Apical merozoite protein (PF3D7_0419700) in Plasmodium falciparum

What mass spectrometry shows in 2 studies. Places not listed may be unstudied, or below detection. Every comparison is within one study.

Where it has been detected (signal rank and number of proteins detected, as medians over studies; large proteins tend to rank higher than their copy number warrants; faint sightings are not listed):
  gametocytes; #1100 of 4300 (1 study)
  cultured cells; #1800 of 3800 (2 studies, 1800 to 1900)

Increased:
  Plasmodium falciparum gametocytes in cultured human red blood cells | GD1 knockout vs wild type, day 5 | 1.7× (n=5)